**Probable transcriptional regulator (PA3458), Pseudomonas aeruginosa [Q9HYE8]**

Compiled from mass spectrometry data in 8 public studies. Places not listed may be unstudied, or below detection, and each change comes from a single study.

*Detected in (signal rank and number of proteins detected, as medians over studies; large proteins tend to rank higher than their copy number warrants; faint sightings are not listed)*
- cultured cells (Pseudomonas aeruginosa with Pseudomonas phage WCHPA-P1)	#1500 of 3400 (1 study)
- cultured cells	#1400 of 2800 (7 studies, 860 to 2100)

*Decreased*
- Pseudomonas aeruginosa clinical isolate LESB58 grown in cation-adjusted Mueller-Hinton broth; carbenicillin (4 h) vs untreated 4 h control: 2.6x (n=4)